Amuc_0029, NAD-dependent epimerase/dehydratase in Akkermansia muciniphila [B2UL87]

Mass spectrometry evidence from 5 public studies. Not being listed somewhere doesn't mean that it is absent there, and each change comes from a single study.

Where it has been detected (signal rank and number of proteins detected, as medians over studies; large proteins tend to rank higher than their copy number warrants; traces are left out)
- cultured cells — rank 110 of 710 (3 studies, 110 to 190)
- feces (Mus musculus with Bacteroides caecimuris with Akkermansia muciniphila) — rank 1900 of 3900 (1 study)

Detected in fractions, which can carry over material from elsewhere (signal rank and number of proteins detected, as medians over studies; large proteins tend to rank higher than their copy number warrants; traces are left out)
- cultured cells, EV-free supernatant — rank 98 of 1000 (1 study)

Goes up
- feces of gnotobiotic mice colonized with Bacteroides caecimuris | added Akkermansia muciniphila vs Bacteroides caecimuris alone, in control mice | quantified only in wild type, +Akkermansia (n=6)
- feces of gnotobiotic mice colonized with Bacteroides caecimuris | added Akkermansia muciniphila vs Bacteroides caecimuris alone, in Hsp60-deleted mice | quantified only in Hsp60 deletion, +Akkermansia (n=6)

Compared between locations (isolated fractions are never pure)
- secreted fractions of Akkermansia muciniphila culture medium | extracellular vesicles vs EV-free supernatant | 46x lower (n=3)